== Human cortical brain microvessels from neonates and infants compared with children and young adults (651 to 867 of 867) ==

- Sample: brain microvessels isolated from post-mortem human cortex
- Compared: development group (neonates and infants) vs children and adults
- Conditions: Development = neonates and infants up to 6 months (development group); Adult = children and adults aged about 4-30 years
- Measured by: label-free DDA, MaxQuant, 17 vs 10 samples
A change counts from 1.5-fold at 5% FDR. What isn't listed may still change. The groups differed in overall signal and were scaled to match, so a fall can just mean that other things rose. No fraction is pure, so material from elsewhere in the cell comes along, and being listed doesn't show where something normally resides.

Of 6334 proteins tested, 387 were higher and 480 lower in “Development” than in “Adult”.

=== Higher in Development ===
- EXTL3, Exostosin-like 3 [1.8×]
- POLR2C, DNA-directed RNA polymerase II subunit RPB3 [1.8×]
- INTS11, Integrator complex subunit 11 [1.8×]
- SEC61A1, Protein transport protein Sec61 subunit alpha isoform 1 [1.7×]
- PLRG1, Pleiotropic regulator 1 [1.7×]
- PREX1, Phosphatidylinositol 3,4,5-trisphosphate-dependent Rac exchanger 1 protein [1.7×]
- NUP133, Nuclear pore complex protein Nup133 [1.7×]
- DRAP1, Dr1-associated corepressor [1.7×]
- PRKDC, DNA-dependent protein kinase catalytic subunit [1.7×]
- G3BP2, Ras GTPase-activating protein-binding protein 2 [1.7×]
- SRSF10, Serine/arginine-rich splicing factor 10 [1.7×]
- CNOT1, CCR4-NOT transcription complex subunit 1 [1.7×]
- SRSF9, Serine/arginine-rich splicing factor 9 [1.7×]
- NSDHL, Sterol-4-alpha-carboxylate 3-dehydrogenase, decarboxylating [1.7×]
- SCRIB, Protein scribble homolog [1.7×]
- PIGS, GPI-anchor transamidase component PIGS [1.7×]
- TPBG, Trophoblast glycoprotein [1.7×]
- SEC61B, Protein transport protein Sec61 subunit beta [1.7×]
- SSR1, Translocon-associated protein subunit alpha [1.7×]
- SLC16A2, Monocarboxylate transporter 8 [1.7×]
- SSRP1, FACT complex subunit SSRP1 [1.7×]
- PURB, Transcriptional regulator protein Pur-beta [1.7×]
- DAD1, Dolichyl-diphosphooligosaccharide--protein glycosyltransferase subunit DAD1 [1.7×]
- ACOX1, Peroxisomal acyl-coenzyme A oxidase 1 [1.7×]
- DDOST, Dolichyl-diphosphooligosaccharide--protein glycosyltransferase 48 kDa subunit [1.7×]
- NONO, Non-POU domain-containing octamer-binding protein [1.6×]
- HNRNPH1, Heterogeneous nuclear ribonucleoprotein H [1.6×]
- STT3A, Dolichyl-diphosphooligosaccharide--protein glycosyltransferase subunit STT3A [1.6×]
- RPL18A, Large ribosomal subunit protein eL20 [1.6×]
- FKBP9, Peptidyl-prolyl cis-trans isomerase FKBP9 [1.6×]
- SLC25A13, Electrogenic aspartate/glutamate antiporter SLC25A13, mitochondrial [1.6×]
- TUBB, Tubulin beta chain [1.6×]
- GUCY1B1, Guanylate cyclase soluble subunit beta-1 [1.6×]
- CLN6, Ceroid-lipofuscinosis neuronal protein 6 [1.6×]
- PBRM1, Protein polybromo-1 [1.6×]
- HRC, Sarcoplasmic reticulum histidine-rich calcium-binding protein [1.6×]
- PDIA6, Protein disulfide-isomerase A6 [1.6×]
- SIN3A, Paired amphipathic helix protein Sin3a [1.6×]
- CPSF1, Cleavage and polyadenylation specificity factor subunit 1 [1.6×]
- CCAR1, Cell division cycle and apoptosis regulator protein 1 [1.6×]
- TFRC, Transferrin receptor protein 1 [1.6×]
- LUC7L3, Luc7-like protein 3 [1.6×]
- MAP4K4, Mitogen-activated protein kinase kinase kinase kinase 4 [1.6×]
- LBR, Delta(14)-sterol reductase LBR [1.6×]
- FUS, RNA-binding protein FUS [1.6×]
- MYH10, Myosin-10 [1.6×]
- SLC7A1, High affinity cationic amino acid transporter 1 [1.6×]
- SMAD3, Mothers against decapentaplegic homolog 3 [1.6×]
- PLXND1, Plexin-D1 [1.6×]
- BCL7C, B-cell CLL/lymphoma 7 protein family member C [1.5×]
- FBL, rRNA 2'-O-methyltransferase fibrillarin [1.5×]
- SRSF7, Serine/arginine-rich splicing factor 7 [1.5×]
- FAF2, FAS-associated factor 2 [1.5×]
- TM6SF1, Transmembrane 6 superfamily member 1 [1.5×]
- ABCC9, ATP-binding cassette sub-family C member 9 [1.5×]
- XRCC6, X-ray repair cross-complementing protein 6 [1.5×]
- RALY, RNA-binding protein Raly [1.5×]
- JUP, Junction plakoglobin [1.5×]
- GLG1, Golgi apparatus protein 1 [1.5×]
- GNB4, Guanine nucleotide-binding protein subunit beta-4 [1.5×]
- ARPC5, Actin-related protein 2/3 complex subunit 5 [1.5×]
- PRAF2, PRA1 family protein 2 [1.5×]

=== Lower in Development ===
- PDCD6IP, Programmed cell death 6-interacting protein [2.2×]
- DENND3, DENN domain-containing protein 3 [2.2×]
- SBSPON, Somatomedin-B and thrombospondin type-1 domain-containing protein [2.2×]
- SLC6A12, Sodium- and chloride-dependent betaine transporter [2.2×]
- OPTN, Optineurin [2.2×]
- TMT1A, Thiol S-methyltransferase TMT1A [2.2×]
- KIF13A, Kinesin-like protein KIF13A [2.2×]
- AHNAK, Neuroblast differentiation-associated protein AHNAK [2.2×]
- TSC22D2, TSC22 domain family protein 2 [2.2×]
- APOOL, MICOS complex subunit MIC27 [2.2×]
- PLAT, Tissue-type plasminogen activator [2.2×]
- CADPS, Calcium-dependent secretion activator 1 [2.2×]
- MT-ND4, NADH-ubiquinone oxidoreductase chain 4 [2.1×]
- NDUFA4L2, NADH dehydrogenase [ubiquinone] 1 alpha subcomplex subunit 4-like 2 [2.1×]
- CSRP1, Cysteine and glycine-rich protein 1 [2.1×]
- BST2, Bone marrow stromal antigen 2 [2.1×]
- TMOD2, Tropomodulin-2 [2.1×]
- SQOR, Sulfide:quinone oxidoreductase, mitochondrial [2.1×]
- CD63, CD63 antigen [2.1×]
- YIPF5, Protein YIPF5 [2.1×]
- MINK1, Misshapen-like kinase 1 [2.1×]
- SYNJ1, Synaptojanin-1 [2.1×]
- PTGES2, Prostaglandin E synthase 2 [2.1×]
- AP3B2, AP-3 complex subunit beta-2 [2.1×]
- EHD3, EH domain-containing protein 3 [2.1×]
- PLEKHG3, Pleckstrin homology domain-containing family G member 3 [2.1×]
- PPP3R1, Calcineurin subunit B type 1 [2.1×]
- WASF1, Actin-binding protein WASF1 [2.1×]
- MAOB, Amine oxidase [flavin-containing] B [2.1×]
- SKP1, S-phase kinase-associated protein 1 [2.1×]
- PDE6D, Retinal rod rhodopsin-sensitive cGMP 3',5'-cyclic phosphodiesterase subunit delta [2.1×]
- PRDX1, Peroxiredoxin-1 [2.1×]
- PCCA, Propionyl-CoA carboxylase alpha chain, mitochondrial [2.1×]
- WDR59, GATOR2 complex protein WDR59 [2.1×]
- LAMA2, Laminin subunit alpha-2 [2.1×]
- DYNLT3, Dynein light chain Tctex-type 3 [2.1×]
- TBC1D4, TBC1 domain family member 4 [2.1×]
- TPD52L2, Tumor protein D54 [2×]
- TFAM, Transcription factor A, mitochondrial [2×]
- SCAI, Protein SCAI [2×]
- MPRIP, Myosin phosphatase Rho-interacting protein [2×]
- SYNE2, Nesprin-2 [2×]
- PSIP1, PC4 and SFRS1-interacting protein [2×]
- SLC25A4, ADP/ATP translocase 1 [2×]
- ATP6V0D1, V-type proton ATPase subunit d 1 [2×]
- SEPTIN9, Septin-9 [2×]
- HBB, Hemoglobin subunit beta [2×]
- PBXIP1, Pre-B-cell leukemia transcription factor-interacting protein 1 [2×]
- ANXA11, Annexin A11 [2×]
- SGCD, Delta-sarcoglycan [2×]
- RHOG, Rho-related GTP-binding protein RhoG [2×]
- COL4A5, Collagen alpha-5(IV) chain [2×]
- DCTN3, Dynactin subunit 3 [2×]
- ATP1A2, Sodium/potassium-transporting ATPase subunit alpha-2 [2×]
- IGSF8, Immunoglobulin superfamily member 8 [2×]
- CA4, Carbonic anhydrase 4 [2×]
- ATP5PD, ATP synthase peripheral stalk subunit d, mitochondrial [1.9×]
- FUNDC2, FUN14 domain-containing protein 2 [1.9×]
- SLC6A1, Sodium- and chloride-dependent GABA transporter 1 [1.9×]
- STXBP6, Syntaxin-binding protein 6 [1.9×]
- LNPEP, Leucyl-cystinyl aminopeptidase [1.9×]
- PRKCE, Protein kinase C epsilon type [1.9×]
- GAPDH, Glyceraldehyde-3-phosphate dehydrogenase [1.9×]
- GGT1, Glutathione hydrolase 1 proenzyme [1.9×]
- APLP2, Amyloid beta precursor like protein 2 [1.9×]
- MAP3K20, Mitogen-activated protein kinase kinase kinase 20 [1.9×]
- ITGB1, Integrin beta-1 [1.9×]
- CD47, Leukocyte surface antigen CD47 [1.9×]
- ITGA1, Integrin alpha-1 [1.9×]
- IARS2, Isoleucine--tRNA ligase, mitochondrial [1.9×]
- NCKIPSD, NCK-interacting protein with SH3 domain [1.9×]
- SPTBN2, Spectrin beta chain, non-erythrocytic 2 [1.9×]
- SORBS2, Sorbin and SH3 domain-containing protein 2 [1.9×]
- SURF1, Surfeit locus protein 1 [1.9×]
- H2AC20/H2AC18, Histone H2A type 2-C [1.9×]
- GSN, Gelsolin [1.9×]
- MECP2, Methyl-CpG-binding protein 2 [1.8×]
- PPP3CA, Protein phosphatase 3 catalytic subunit alpha [1.8×]
- VAMP4, Vesicle-associated membrane protein 4 [1.8×]
- UQCC1, Ubiquinol-cytochrome c reductase complex assembly factor 1 [1.8×]
- DNM3, Dynamin-3 [1.8×]
- BCAP29, B-cell receptor-associated protein 29 [1.8×]
- SH3GLB2, Endophilin-B2 [1.8×]
- NSF, Vesicle-fusing ATPase [1.8×]
- SRP9, Signal recognition particle 9 kDa protein [1.8×]
- AHCYL2, Adenosylhomocysteinase 3 [1.8×]
- EXOC1, Exocyst complex component 1 [1.8×]
- ACTR1B, Beta-centractin [1.8×]
- LNPK, Endoplasmic reticulum junction formation protein lunapark [1.8×]
- SLC2A1, Solute carrier family 2, facilitated glucose transporter member 1 [1.8×]
- RAB35, Ras-related protein Rab-35 [1.8×]
- DYNLL2, Dynein light chain 2, cytoplasmic [1.8×]
- VPS13C, Intermembrane lipid transfer protein VPS13C [1.8×]
- DNAJB4, DnaJ homolog subfamily B member 4 [1.8×]
- DNAJC6, Auxilin [1.8×]
- SERPINE2, Glia-derived nexin [1.8×]
- TSPAN9, Tetraspanin-9 [1.8×]
- CHCHD3, Coiled-coil-helix-coiled-coil-helix domain containing 3 [1.8×]
- SEPTIN7, Septin-7 [1.8×]
- CD81, CD81 antigen [1.8×]
- HSD17B11, Estradiol 17-beta-dehydrogenase 11 [1.8×]
- ILK, Scaffold protein ILK [1.8×]
- TMX4, Thioredoxin-related transmembrane protein 4 [1.7×]
- BGN, Biglycan [1.7×]
- CD59, CD59 glycoprotein [1.7×]
- COL4A2, Collagen alpha-2(IV) chain [1.7×]
- NOTCH3, Neurogenic locus notch homolog protein 3 [1.7×]
- CCDC127, Coiled-coil domain-containing protein 127 [1.7×]
- UQCRB, Cytochrome b-c1 complex subunit 7 [1.7×]
- UTRN, Utrophin [1.7×]
- CAP1, Adenylyl cyclase-associated protein 1 [1.7×]
- DCTN2, Dynactin subunit 2 [1.7×]
- H1-4, Histone H1.4 [1.7×]
- UBE2R2, Ubiquitin-conjugating enzyme E2 R2 [1.7×]
- SDCBP, Syntenin-1 [1.7×]
- RAC1, Ras-related C3 botulinum toxin substrate 1 [1.7×]
- DLAT, Dihydrolipoyllysine-residue acetyltransferase component of pyruvate dehydrogenase complex, mitochondrial [1.7×]
- IMMT, MICOS complex subunit MIC60 [1.7×]
- AP3M2, AP-3 complex subunit mu-2 [1.7×]
- SSH3, Protein phosphatase Slingshot homolog 3 [1.7×]
- TPM2, Tropomyosin beta chain [1.7×]
- LAMC1, Laminin subunit gamma-1 [1.7×]
- SORBS3, Vinexin [1.7×]
- VAPB, Vesicle-associated membrane protein-associated protein B/C [1.7×]
- PGAM5, Serine/threonine-protein phosphatase PGAM5, mitochondrial [1.7×]
- CAMK2G, Calcium/calmodulin-dependent protein kinase type II subunit gamma [1.7×]
- LAMB2, Laminin subunit beta-2 [1.7×]
- SDHB, Succinate dehydrogenase [ubiquinone] iron-sulfur subunit, mitochondrial [1.6×]
- EXOC5, Exocyst complex component 5 [1.6×]
- EPHX1, Epoxide hydrolase 1 [1.6×]
- SORBS1, Sorbin and SH3 domain-containing protein 1 [1.6×]
- PTK2, Focal adhesion kinase 1 [1.6×]
- CCT8, T-complex protein 1 subunit theta [1.6×]
- NMT1, Glycylpeptide N-tetradecanoyltransferase 1 [1.6×]
- SCARB2, Lysosome membrane protein 2 [1.6×]
- ITPR1, Inositol 1,4,5-trisphosphate-gated calcium channel ITPR1 [1.6×]
- C2CD5, C2 domain-containing protein 5 [1.6×]
- SRI, Sorcin [1.6×]
- CDC42, Cell division control protein 42 homolog [1.6×]
- ATP5PB, ATP synthase peripheral stalk subunit b, mitochondrial [1.6×]
- LGALS1, Galectin-1 [1.6×]
- EXOC7, Exocyst complex component 7 [1.6×]
- HSPA4, Heat shock 70 kDa protein 4 [1.6×]
- COL4A1, Collagen alpha-1(IV) chain [1.6×]
- PSMA5, Proteasome subunit alpha type-5 [1.6×]
- ENDOD1, Endonuclease domain-containing 1 protein [1.6×]
- VWA1, von Willebrand factor A domain-containing protein 1 [1.6×]
- SEPTIN11, Septin-11 [1.6×]
- CCT6A, T-complex protein 1 subunit zeta [1.6×]
- APP, Amyloid-beta precursor protein [1.5×]
- ITCH, E3 ubiquitin-protein ligase Itchy homolog [1.5×]
- SLC9A1, Sodium/hydrogen exchanger 1 [1.5×]
- CISD1, CDGSH iron-sulfur domain-containing protein 1 [1.5×]
- VCP, Transitional endoplasmic reticulum ATPase [1.5×]
- CHMP4B, Charged multivesicular body protein 4b [1.5×]